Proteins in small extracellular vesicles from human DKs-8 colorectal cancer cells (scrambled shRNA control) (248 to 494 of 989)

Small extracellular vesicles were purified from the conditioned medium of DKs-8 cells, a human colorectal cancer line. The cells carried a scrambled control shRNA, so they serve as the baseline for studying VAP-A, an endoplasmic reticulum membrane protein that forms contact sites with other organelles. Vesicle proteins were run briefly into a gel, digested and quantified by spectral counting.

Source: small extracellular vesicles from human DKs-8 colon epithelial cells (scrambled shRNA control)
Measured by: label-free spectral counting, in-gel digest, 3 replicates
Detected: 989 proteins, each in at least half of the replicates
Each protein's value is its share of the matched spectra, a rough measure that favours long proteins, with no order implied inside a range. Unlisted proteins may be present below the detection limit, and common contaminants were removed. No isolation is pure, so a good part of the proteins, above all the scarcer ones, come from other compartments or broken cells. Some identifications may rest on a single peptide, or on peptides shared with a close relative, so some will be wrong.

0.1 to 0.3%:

| symbol | annotated in |
| --- | --- |
| ABCE1 | cytoplasm and mitochondrion |
| ADGRE5 | cell membrane and secreted |
| ALDOC |  |
| ANXA3 |  |
| ANXA4 | zymogen granule membrane |
| ARRDC1 | cell membrane |
| ATP1B1 | cell membrane and apical cell membrane |
| ATP6V1A | cytoplasm and cytosol |
| BLMH | cytoplasm and cytoplasmic granule |
| CDC42 | cell membrane and cytoplasm |
| CPNE3 | nucleus and cytoplasm |
| EFTUD2 | nucleus |
| EHD1 | recycling endosome membrane and early endosome membrane |
| EIF2S3 | cytoplasm and cytosol |
| EIF3E | cytoplasm and nucleus |
| EIF3M | cytoplasm |
| gi|105815 |  |
| GNA13 | cell membrane and melanosome |
| GNAI1 | nucleus and cytoplasm |
| GPRC5A | cell membrane and cytoplasmic vesicle membrane |
| H2BC11 | nucleus and chromosome |
| HSPD1 | mitochondrion |
| KPNA2 | cytoplasm and nucleus |
| ME1 | cytoplasm |
| PFKL | cytoplasm |
| PHGDH |  |
| PLEC | cytoplasm and cytoskeleton |
| PPIA | cytoplasm and secreted |
| PPP2R2A |  |
| PRDX1 | cytoplasm and melanosome |
| PRSS23 | secreted |
| PSMA3 | cytoplasm and nucleus |
| PSMC1 | cytoplasm and nucleus |
| PSMD11 | nucleus and cytoplasm |
| PSMD12 |  |
| RAB7A | cytoplasmic vesicle and phagosome membrane |
| RHOA | cell membrane and cytoplasm |
| RPL4 | cytoplasm |
| RUVBL2 | nucleus and nucleoplasm |
| TACSTD2 | membrane |
| TENM3 | cell membrane and cell projection |
| TKT |  |
| VPS35 | cytoplasm and membrane |

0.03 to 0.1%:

| gene name | annotated in |
| --- | --- |
| ACTBL2 | cytoplasm and cytoskeleton |
| ACTR1A | cytoplasm and cytoskeleton |
| ACTR2 | cytoplasm and cytoskeleton |
| ACTR3 | cytoplasm and cytoskeleton |
| ADAM9 | cell membrane and secreted |
| ADSL |  |
| AGL | cytoplasm |
| AP2M1 | cell membrane and membrane |
| ARF4 | Golgi and membrane |
| ATP4A | apical cell membrane |
| ATP5F1B | mitochondrion |
| ATP6V1H | cytoplasmic vesicle and clathrin-coated vesicle membrane |
| ATXN10 | cytoplasm and perinuclear region |
| BASP1 | cell membrane and cell projection |
| BUB3 | nucleus and chromosome |
| C1R | secreted and cell surface |
| CAB39 | cytoplasm |
| CALR | endoplasmic reticulum and cytoplasm |
| CAPN1 | cytoplasm and cell membrane |
| CAPZA1 | cytoplasm and cytoskeleton |
| CAPZB |  |
| CD276 | membrane |
| CD2AP | cytoplasm and cytoskeleton |
| CD44 | cell membrane and cell projection |
| CDH1 | cell junction and adherens junction |
| CDH17 | cell membrane |
| CEP55 | cytoplasm and cytoskeleton |
| CLIC1 | nucleus and cytoplasm |
| CLIC4 | cytoplasm and cytoskeleton |
| CNDP2 | cytoplasm |
| COPG1 | cytoplasm and Golgi |
| COPG2 | cytoplasm and cytosol |
| COPS4 | cytoplasm and nucleus |
| CORO1A | cytoplasm and cytoskeleton |
| CORO1C | cell membrane and cell projection |
| CPOX | mitochondrion |
| CTPS1 | cytoplasm and cytosol |
| CTSD | lysosome and melanosome |
| CUL1 |  |
| CUL3 | nucleus and Golgi |
| CUL4B | cytoplasm and nucleus |
| DDX1 | nucleus and cytoplasm |
| DDX17 | nucleus and nucleolus |
| DDX39B | nucleus and cytoplasm |
| DDX3X | cell membrane and nucleus |
| DLG1 | cell membrane and basolateral cell membrane |
| DNAJA2 | membrane |
| DNPEP | cytoplasm |
| DSG2 | cell membrane and cell junction |
| EHD4 | early endosome membrane and recycling endosome membrane |
| EIF2S1 | cytoplasm and stress granule |
| EIF3D | cytoplasm |
| EIF3F | cytoplasm |
| EIF4A2 |  |
| EIF4A3 | nucleus and cytoplasm |
| EPHB2 | cell membrane and cell projection |
| EPHB3 | cell membrane and cell projection |
| EPHB4 | cell membrane |
| EPHX1 | microsome membrane and endoplasmic reticulum |
| ETF1 | cytoplasm |
| FARP1 | cell membrane and synapse |
| FKBP4 | cytoplasm and cytosol |
| FSCN1 | cytoplasm and cytosol |
| FYN | cytoplasm and nucleus |
| GCN1 | cytoplasm |
| GGT1 | cell membrane |
| GIPC1 | cytoplasm and membrane |
| gi|30311 |  |
| gi|40354192 |  |
| GLA | lysosome |
| GLUD1 | mitochondrion and endoplasmic reticulum |
| GNA11 | cell membrane and cytoplasm |
| GNAQ | cell membrane and Golgi |
| GNAS | cell membrane and apical cell membrane |
| GOT1 | cytoplasm |
| GPC1 | cell membrane and endosome |
| GPS1 | cytoplasm and nucleus |
| GSTM3 | cytoplasm |
| GSTP1 | cytoplasm and mitochondrion |
| GYS1 |  |
| HDAC2 | nucleus and cytoplasm |
| HNRNPL | nucleus and nucleoplasm |
| HYOU1 | endoplasmic reticulum |
| ILF2 | nucleus and nucleolus |
| ILF3 | nucleus and nucleolus |
| IMPDH2 | cytoplasm and nucleus |
| IST1 | cytoplasmic vesicle and cytoplasm |
| ITGB5 | cell membrane |
| KARS1 | cytoplasm and cytosol |
| KIF23 |  |
| KRAS | cell membrane and endomembrane system |
| LAMB3 | secreted and extracellular space |
| LGALS3 | cytoplasm and nucleus |
| MARS1 | cytoplasm and cytosol |
| MCM2 | nucleus and chromosome |
| MDH1 | cytoplasm and cytosol |
| MINK1 | cytoplasm and postsynaptic density |
| MYO18A | Golgi and cytoplasm |
| NAMPT | nucleus and cytoplasm |
| NAP1L1 | nucleus and melanosome |
| NEDD4L | cytoplasm and Golgi |
| NID1 | secreted and extracellular space |
| NMT1 | cytoplasm and cytosol |
| NPTN | cell membrane and postsynaptic density |
| PA2G4 | cytoplasm and nucleus |
| PDIA3 | endoplasmic reticulum and melanosome |
| PFAS | cytoplasm |
| PFKP | cytoplasm |
| PFN1 | cytoplasm and cytoskeleton |
| PGAM1 |  |
| PKP2 | nucleus and cell junction |
| PKP3 | nucleus and cell junction |
| PLAUR | cell membrane and cell projection |
| PLOD1 | rough endoplasmic reticulum membrane |
| PLS1 | cytoplasm and cell projection |
| PLS3 | cytoplasm |
| PNP | cytoplasm |
| POLR2B | nucleus |
| PPP2CB | cytoplasm and nucleus |
| PRDX2 | cytoplasm |
| PRDX6 | cytoplasm and lysosome |
| PROM1 | apical cell membrane and cell projection |
| PRPF19 | nucleus and nucleoplasm |
| PSAT1 |  |
| PSMB8 | cytoplasm and nucleus |
| PSMC2 | cytoplasm |
| PSMC3 | cytoplasm and nucleus |
| PSMC4 | cytoplasm and nucleus |
| PSMC5 | cytoplasm and nucleus |
| PSMC6 | cytoplasm and nucleus |
| PSMD6 |  |
| PSMD7 |  |
| QARS1 | cytoplasm and cytosol |
| QSOX1 | Golgi and secreted |
| RAB10 | cytoplasmic vesicle membrane and Golgi |
| RAB11B | recycling endosome membrane and cytoplasmic vesicle |
| RAB1A | Golgi and endoplasmic reticulum |
| RAB35 | cell membrane and membrane |
| RAB5C | cell membrane and early endosome membrane |
| RAB8A | cell membrane and Golgi |
| RAC1 | cell membrane and melanosome |
| RALA | cell membrane and cleavage furrow |
| RALB | cell membrane and midbody |
| RAN | nucleus and cytoplasm |
| RARS1 | cytoplasm and cytosol |
| RHOC | cell membrane and cleavage furrow |
| RHOG | cell membrane |
| RNH1 | cytoplasm and nucleus |
| RNPEP | secreted |
| ROCK2 | cytoplasm and cell membrane |
| RP2 | cell membrane and cell projection |
| RPL12 | cytoplasm |
| RPL18 | cytoplasm and cytosol |
| RPL3 | nucleus and nucleolus |
| RPL5 | cytoplasm and nucleus |
| RPL6 | cytoplasm and cytosol |
| RPL7 | cytoplasm |
| RPL9 | cytoplasm |
| RPLP0 | nucleus and cytoplasm |
| RPS18 | cytoplasm |
| RPS2 | cytoplasm and nucleus |
| RPS4X | cytoplasm and nucleus |
| RPSA | cell membrane and cytoplasm |
| RRM1 | cytoplasm |
| RTN4 |  |
| S100A16 | nucleus and nucleolus |
| SARS1 | cytoplasm and nucleus |
| SCARB2 | lysosome |
| SEC23B | cytoplasmic vesicle and copii-coated vesicle membrane |
| SEPTIN11 | cytoplasm and cytoskeleton |
| SEPTIN2 | cytoplasm and cytoskeleton |
| SEPTIN7 | cytoplasm and chromosome |
| SEPTIN9 | cytoplasm and cytoskeleton |
| SERINC5 | cell membrane and cytoplasm |
| SH3BP4 | membrane and clathrin-coated pit |
| SHMT1 | cytoplasm |
| SHMT2 | mitochondrion and cytoplasm |
| SLC16A3 | cell membrane and basolateral cell membrane |
| SLC29A1 | basolateral cell membrane and apical cell membrane |
| SLC38A2 | cell membrane |
| SLC39A14 | cell membrane and apical cell membrane |
| SLC39A6 | cell membrane and cell projection |
| SLC7A5 | apical cell membrane and cell membrane |
| SMC3 | nucleus and chromosome |
| SRC | cell membrane and mitochondrion |
| STK24 | cytoplasm and nucleus |
| STXBP2 |  |
| THOC2 | nucleus and cytoplasm |
| TNC | secreted and extracellular space |
| TNPO1 | cytoplasm and nucleus |
| TOM1L1 | Golgi and endosome membrane |
| TOP2A | cytoplasm and nucleus |
| TPBG | cell membrane |
| TSPAN14 | cell membrane |
| TSPAN4 | cell membrane |
| TSPAN6 | membrane |
| TSPAN8 | cell membrane |
| TTLL12 | cytoplasm and midbody |
| TXNRD1 | cytoplasm and nucleus |
| WDR26 | cytoplasm and nucleus |
| XPO7 | cytoplasm and nucleus |
| YWHAB | cytoplasm and melanosome |
| YWHAG | cytoplasm and cytosol |
| YWHAQ | cytoplasm |